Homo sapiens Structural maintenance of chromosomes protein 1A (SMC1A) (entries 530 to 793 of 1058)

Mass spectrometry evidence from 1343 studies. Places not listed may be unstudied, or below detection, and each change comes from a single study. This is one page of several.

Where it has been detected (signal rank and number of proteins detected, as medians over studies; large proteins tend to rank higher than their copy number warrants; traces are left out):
RMG-1 cells; #900 of 2500 (1 study)
SK-N-SH cells; #1000 of 3300 (1 study)
Hs 766T cells; #870 of 2400 (2 studies, 870 to 880)
tonsil; #1300 of 5000 (1 study)
colon mucosa; #1100 of 3700 (4 studies, 840 to 1800)
CD4+ CAR-T cells; #1300 of 5100 (1 study)
143B cells; #1200 of 4500 (1 study)
3D bone model; #1100 of 3300 (1 study)
AML blasts; #1400 of 5800 (2 studies, 360 to 2400)
MOLM-13 cells; #1300 of 4800 (4 studies, 430 to 2000)
iPSC-derived neurons; #1500 of 6800 (6 studies, 390 to 2700)
brain; #1400 of 5700 (2 studies, 1300 to 1500)
KM12C cells; #1500 of 6800 (1 study)
Caki-1 cells; #1100 of 3400 (1 study)
HFE cells; #750 of 1700 (1 study)
articular chondrocytes; #1600 of 7200 (1 study)
SK-N-BE(2)-C cells; #1300 of 4700 (1 study)
SK-N-SH cells (Homo sapiens with West Nile virus); #1000 of 3200 (1 study)
HPAC cells; #910 of 2400 (3 studies, 430 to 1000)
HUVEC; #1500 of 6500 (5 studies, 1100 to 2000)
ECRF24 cells; #1100 of 3300 (1 study)
T47D cells; #1200 of 4300 (8 studies, middle half 560 to 1500)
pancreas; #1100 of 3600 (6 studies, 480 to 1700)
teratoma; #1100 of 3400 (1 study)
pluripotent stem cells; #1400 of 5600 (1 study)
SK-N-SH cells (Homo sapiens with Japanese encephalitis virus); #1100 of 3200 (1 study)
exocrine pancreas; #1400 of 5800 (2 studies)
H1944 cells; #970 of 2700 (1 study)
H1792 cells; #1000 of 2900 (1 study)
colon organoids; #1100 of 3300 (3 studies, 740 to 1200)
NCI-H838 cells; #1100 of 3100 (1 study)
synovial fibroblasts; #1500 of 6000 (1 study)
perirhinal cortex; #1300 of 4900 (1 study)
Caki-2 cells; #1100 of 3300 (1 study)
iPSC-derived dopaminergic neurons; #1800 of 8800 (1 study)
Huh7 xenograft tumor (Homo sapiens with Mus musculus); #1300 of 4400 (1 study)
diffuse intrinsic pontine glioma cells; #990 of 2600 (1 study)
ascending colon; #930 of 2300 (1 study)
foreskin fibroblasts; #1100 of 3000 (3 studies, 220 to 1700)
macrophages; #1200 of 3600 (2 studies)
SCC13 cells; #1300 of 4400 (1 study)
urothelial tumor cells; #1200 of 3700 (1 study)
PC-3 cells; #1600 of 6400 (9 studies, middle half 740 to 1900)
prostate cancer organoids; #1700 of 7100 (1 study)
iPSC-derived cardiomyocyte differentiation culture; #1300 of 4400 (1 study)
meibomian gland carcinoma cells; #1200 of 3800 (1 study)
H4 neuroglioma cells; #1200 of 3500 (1 study)
ACHN cells; #1200 of 3400 (1 study)
H4 cells; #1400 of 5100 (1 study)
liver spheroids; #1500 of 5900 (1 study)
THP-1 cells (Homo sapiens with Mycobacterium marinum); #1100 of 3100 (1 study)
A549-ACE2 cells (Homo sapiens with Severe acute respiratory syndrome-related coronavirus); #1500 of 5700 (1 study)
MEG-01 cells; #1700 of 7300 (2 studies, 1400 to 2000)
HPDE cells; #1000 of 2500 (1 study)
PANC-1 and stellate cell co-culture; #950 of 2200 (1 study)
ACH-3P cells; #1000 of 2600 (1 study)
differentiated SH-SY5Y cells; #750 of 1300 (1 study)
BT40 cells; #1400 of 4600 (1 study)
kidney endothelial cells; #1900 of 8500 (1 study)
exocrine pancreas parenchyma; #1600 of 5900 (1 study)
lung; #1200 of 3400 (9 studies, middle half 1000 to 1500)
cerebellum; #1300 of 3700 (4 studies, 890 to 1400)
lung endothelial cells; #2000 of 8500 (1 study)
AC16 cells; #1700 of 6500 (2 studies, 1600 to 1800)
colon; #1400 of 4400 (6 studies, 850 to 2600)
bronchoalveolar lavage fluid; #1400 of 4600 (1 study)
prostate; #1500 of 4700 (2 studies, 1400 to 1500)
adrenal gland; #1800 of 6900 (2 studies, 1400 to 2200)
choroid plexus organoids; #1700 of 6300 (1 study)
JSQ-3 cells; #1200 of 3300 (1 study)
nasal epithelium ALI culture; #1400 of 4300 (1 study)
small airway; #1100 of 2600 (1 study)
nasal epithelium ALI culture (Homo sapiens with Severe acute respiratory syndrome coronavirus 2); #1400 of 4300 (1 study)
SK-BR-3 cells; #1600 of 5600 (3 studies, 290 to 1900)
differentiated neural progenitor cells; #1700 of 5900 (1 study)
intestinal epithelial cell monolayers; #1600 of 5500 (1 study)
heart; #1400 of 4200 (3 studies, 600 to 3000)
skin; #1300 of 3400 (9 studies, middle half 860 to 1600)
mammary epithelial and breast cancer cell lines; #1400 of 4300 (1 study)
NCI-H2030 cells; #1600 of 5600 (2 studies, 1500 to 1700)
CA1 region of hippocampus; #1600 of 5300 (1 study)
colorectal tumor; #1400 of 4000 (5 studies, 1200 to 1900)
olfactory mucosa; #1300 of 3300 (1 study)
liver endothelial cells; #2000 of 8400 (1 study)
C3A cells; #1300 of 3400 (1 study)
adipose-derived stem cells; #1200 of 3100 (1 study)
ReN-derived astrocytes; #1100 of 2300 (1 study)
H1975 cells; #1200 of 3000 (1 study)
2102Ep cells; #1300 of 3200 (1 study)
bone marrow mesenchymal stromal cells; #1600 of 4800 (2 studies)
differentiated neurons; #1300 of 3200 (1 study)
pheochromocytoma cells; #1400 of 3600 (1 study)
oral squamous cell carcinoma; #1500 of 4600 (1 study)
LN-18 cells; #1100 of 2300 (1 study)
HFF-1 cells; #1600 of 4700 (4 studies, 680 to 2100)
monocyte-derived dendritic cells; #1100 of 2100 (1 study)
upper respiratory tract swabs (Homo sapiens with Severe acute respiratory syndrome coronavirus 2); #800 of 1200 (1 study)
brown adipocytes; #1300 of 3100 (1 study)
neuroepithelial stem cells; #1300 of 3200 (1 study)
iPSC-derived macrophages; #1600 of 4500 (4 studies, 980 to 1800)
gastric tumor tissue immune cells; #940 of 1600 (1 study)
NUGC cells; #1100 of 2200 (1 study)
HCA2 fibroblasts; #1000 of 2000 (1 study)
iPSC-derived skeletal muscle cells; #810 of 1200 (1 study)
CFPAC-1 cells; #1100 of 2200 (2 studies)
heart left ventricle; #2000 of 6800 (2 studies, 1400 to 2500)
dermal fibroblasts; #1800 of 5700 (9 studies, middle half 1600 to 2400)
hepatic stellate cells; #1900 of 6400 (1 study)
SCC61 cells; #1400 of 3300 (1 study)
cardiac endothelial cells; #2200 of 8400 (1 study)
trophectoderm stem cells; #1300 of 3000 (1 study)
stem cell-derived islets; #1700 of 4700 (1 study)
H226 cells; #1400 of 3100 (1 study)
pancreatic stellate cells; #1600 of 4200 (1 study)
thrombus; #1200 of 2300 (1 study)
fibroblastic foci; #1300 of 2700 (1 study)
IMR-90 cells; #2200 of 7500 (1 study)
right atrium; #1800 of 5200 (2 studies, 1300 to 2400)
gastric tumor tissue; #970 of 1500 (1 study)
pancreatic stroma; #1800 of 5300 (1 study)
aortic endothelial cells; #2000 of 6100 (2 studies, 1700 to 2300)
colon cancer cells; #2000 of 6100 (1 study)
bronchial epithelial cells; #1700 of 4600 (2 studies, 1200 to 2300)
esophageal epithelium; #1300 of 2500 (1 study)
BPH1 cells; #1000 of 1600 (1 study)
meningioma; #1200 of 2100 (1 study)
kidney; #1600 of 3900 (5 studies, 710 to 1900)
liver metastasis; #2200 of 7000 (1 study)
iPSC-derived midbrain dopaminergic neurons; #2100 of 6800 (2 studies, 1200 to 3100)
iris; #1400 of 2800 (1 study)
monocyte-derived macrophages; #1800 of 5000 (8 studies, middle half 1300 to 2300)
gingival fibroblasts (Homo sapiens with Human alphaherpesvirus 1); #1900 of 5200 (1 study)
keratinocytes; #1700 of 4200 (5 studies, 710 to 2800)
MKN cells; #1200 of 2200 (1 study)
cortical neurons; #1200 of 2200 (1 study)
colon goblet cells; #2200 of 6800 (1 study)
BT12 cells; #1300 of 2400 (1 study)
myocardium; #2000 of 6000 (1 study)
iPSC-derived endothelial cells; #2200 of 6700 (1 study)
epithelial cells; #1400 of 2900 (1 study)
glioblastoma tumor; #1500 of 3100 (1 study)
oral squamous cell carcinoma tissue; #1100 of 1700 (1 study)
hTERT-BJ-5ta fibroblasts; #1300 of 2300 (1 study)
SK-HEP-1 cells; #1600 of 3600 (1 study)
temporal cortex; #1900 of 4800 (2 studies, 1400 to 2300)
lung microvascular endothelial cells; #1800 of 4600 (1 study)
testicular peritubular cells; #1400 of 2600 (2 studies, 660 to 2100)
AGS cells; #2000 of 5300 (3 studies, 1600 to 2000)
skin fibroblasts; #1800 of 4300 (8 studies, middle half 1200 to 2300)
high-grade glioma; #1600 of 3500 (2 studies, 1200 to 2000)
blood outgrowth endothelial cells; #2500 of 8300 (1 study)
SCaBER cells; #2000 of 5400 (1 study)
SU-DIPGXIII cells; #1400 of 2600 (1 study)
aortic smooth muscle cells; #2000 of 5300 (1 study)
olfactory neuroepithelial cells; #1500 of 2900 (1 study)
colon submucosa/wall; #1600 of 3000 (1 study)
induced hepatocytes; #2200 of 5900 (1 study)
trigeminal ganglion; #1400 of 2300 (1 study)
QH cells; #1700 of 3500 (1 study)
786-O cells; #1300 of 2200 (1 study)
gingival crevicular fluid (Homo sapiens with microbial community); #1400 of 2500 (1 study)
liver; #2000 of 4800 (17 studies, middle half 1300 to 2900)
hepatocytes; #1900 of 4100 (5 studies, 1700 to 2800)
dermis; #1500 of 2500 (2 studies, 1100 to 1900)
hepatocyte spheroids; #1700 of 3400 (2 studies, 1500 to 2000)
mitral valve; #1600 of 3000 (1 study)
hippocampal graft (Homo sapiens with Mus musculus); #2600 of 7600 (1 study)
HFF-1 cells (Homo sapiens with Monkeypox virus); #1700 of 3000 (1 study)
HepaRG cells; #1400 of 2200 (1 study)
endothelial colony forming cells; #2800 of 8300 (1 study)
cholangiocytes; #2600 of 7500 (1 study)
internal thoracic artery endothelial cells; #1700 of 3000 (1 study)
HCC1937 cells; #1900 of 4100 (1 study)
coronary artery smooth muscle cells; #1900 of 3700 (2 studies, 1600 to 2100)
white matter; #2200 of 5200 (2 studies, 2100 to 2300)
circulating osteoprogenitor cells; #1600 of 2900 (1 study)
bone marrow mesenchymal progenitor cells; #1800 of 3500 (1 study)
myospheres; #1500 of 2500 (1 study)
bile duct; #2100 of 4600 (1 study)
HGEK-16 gingival keratinocytes (Homo sapiens with Aggregatibacter actinomycetemcomitans); #1800 of 3300 (1 study)
HCT-15 cells; #2400 of 5900 (2 studies, 710 to 4200)
bronchial epithelial cells (Homo sapiens with Severe acute respiratory syndrome coronavirus 2); #2300 of 5400 (1 study)
bronchial epithelial cells (Homo sapiens with Severe acute respiratory syndrome-related coronavirus); #2300 of 5400 (1 study)
endometrium; #2000 of 4000 (1 study)
mature monocyte-derived dendritic cells (Homo sapiens with human herpesvirus 2); #2000 of 3800 (1 study)
paraganglioma; #1900 of 3500 (1 study)
monocyte-derived mature dendritic cells (Homo sapiens with Human alphaherpesvirus 2); #2000 of 3900 (1 study)
amniotic fluid cells; #1700 of 2700 (1 study)
epithelium overlying fibroblastic foci; #1700 of 2500 (1 study)
monocyte-derived mature dendritic cells; #2100 of 3900 (1 study)
intestinal organoid monolayers (Homo sapiens with microbial community); #2600 of 6300 (1 study)
mature monocyte-derived dendritic cells; #2000 of 3800 (1 study)
HGEK-16 gingival keratinocytes; #1900 of 3100 (1 study)
MDA-MB-415 cells; #2100 of 4000 (1 study)
left ventricle; #2400 of 5000 (5 studies, 1100 to 2700)
entorhinal cortex; #2300 of 4800 (1 study)
microglia; #2900 of 7200 (1 study)
monocyte-derived mature dendritic cells (Homo sapiens with Human alphaherpesvirus 1); #2100 of 3900 (1 study)
limbal epithelial stem cells; #2200 of 4100 (1 study)
sperm; #2300 of 4500 (2 studies, 1800 to 2800)
HGEK-16 gingival keratinocytes (Homo sapiens with Aggregatibacter aphrophilus with Aggregatibacter actinomycetemcomitans); #2000 of 3300 (1 study)
blastocyst; #2600 of 5800 (1 study)
hippocampus; #2500 of 5000 (2 studies, 1700 to 3300)
subcutaneous adipose tissue; #2400 of 4800 (2 studies, 2300 to 2500)
myoblasts; #2000 of 3400 (1 study)
glioblastoma primary cells; #2000 of 3200 (1 study)
intrahepatic cholangiocarcinoma cell lines; #1800 of 2700 (1 study)
primary hepatocytes; #2500 of 4900 (3 studies, 800 to 3000)
monocytes (Homo sapiens with Zika virus); #1900 of 2800 (1 study)
olfactory bulb; #2100 of 3300 (1 study)
germinal vesicle oocytes; #2800 of 6000 (1 study)
left atrium; #2600 of 5300 (1 study)
muscle-tendon tissue; #1900 of 3000 (1 study)
sonicate fluid; #1900 of 2700 (1 study)
intracellular in epithelial cells (Pseudomonas aeruginosa with Homo sapiens); #2300 of 4200 (1 study)
myoblasts (Homo sapiens with Zika virus); #2100 of 3300 (1 study)
jejunal enterocytes; #2800 of 6200 (1 study)
stratum corneum; #2100 of 3500 (1 study)
HGEK-16 gingival keratinocytes (Homo sapiens with Aggregatibacter aphrophilus); #2100 of 3300 (1 study)
substantia nigra; #2600 of 5200 (1 study)
cardiac microtissue; #2100 of 3300 (1 study)
OE19 cells; #2100 of 3200 (1 study)
urinary bladder; #2500 of 4600 (1 study)
skin organoid epidermis; #3100 of 7100 (1 study)
hepatic progenitor cells; #2200 of 3400 (1 study)
interventricular septum; #2800 of 5400 (1 study)
skeletal muscle myotubes; #2200 of 3300 (1 study)
cerebral cortex; #2900 of 5500 (4 studies, 1800 to 3100)
jejunal enteroids; #3200 of 6700 (1 study)
mature monocyte-derived dendritic cells (Homo sapiens with human herpesvirus 1); #2500 of 3800 (1 study)
organotypic epidermis; #3300 of 6700 (1 study)
cultured adipocytes; #3200 of 6000 (1 study)
epidermis of skin equivalent; #2500 of 3700 (1 study)
2-cell embryo; #3200 of 6100 (1 study)
jejunal mucosa; #3500 of 6400 (1 study)
dental pulp stem cells; #2900 of 4400 (1 study)
mammary xenograft tumor (Homo sapiens with Mus musculus); #4700 of 8100 (1 study)

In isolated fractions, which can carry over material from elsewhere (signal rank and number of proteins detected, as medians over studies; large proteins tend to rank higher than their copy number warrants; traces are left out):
Huh7 cells, nucleus; #25 of 4200 (1 study)
NCI-H358 tumoroids, extracellular matrix extract; #25 of 2500 (1 study)
fibroblasts, nucleus; #53 of 6600 (1 study)
fibroblasts, nucleus (Homo sapiens with Murine respirovirus); #54 of 6600 (1 study)
KBM-7 cells, chromatin; #51 of 3200 (1 study)
HEK293 cells, chromatin; #79 of 4500 (1 study)
K562 cells, NP-40-soluble fraction; #99 of 5400 (1 study)
HAP1 cells, nucleus; #73 of 2400 (1 study)
RPE1 cells, chromatin; #100 of 4600 (1 study)
DiFi cells, extracellular nanoparticles; #65 of 1300 (1 study)
U2OS cells, nucleus; #160 of 3100 (1 study)
NCI-H358 cells in decellularized lung scaffold, extracellular matrix extract (Homo sapiens with Rattus norvegicus); #160 of 3000 (1 study)
HEK293F cells, nucleus; #230 of 5100 (1 study)
HBEC34-KT cells, culture medium; #220 of 5000 (1 study)
ARH-77 cells, cell surface; #170 of 2500 (1 study)
HEK293T cells, microsomes; #270 of 6400 (1 study)
keratinocytes, integrin adhesion complexes; #130 of 1500 (1 study)
Jurkat cells, nucleus; #160 of 1900 (1 study)
colorectal cancer cell lines, culture medium; #240 of 4100 (1 study)
U2OS cells, chromatin; #240 of 3600 (2 studies, 200 to 290)
HL-60 cells, nucleus; #180 of 1600 (2 studies, 94 to 260)
pancreatic cancer cell lines, culture medium; #300 of 4100 (1 study)
cerebral cortex, sarkosyl-insoluble fraction; #200 of 1800 (1 study)
REH cells, nucleus; #180 of 1400 (1 study)
HEK293 cells, soluble fraction; #310 of 4300 (1 study)
H1299 cells, nuclear inclusions; #290 of 3300 (1 study)
L363 cells, cell surface; #270 of 3000 (1 study)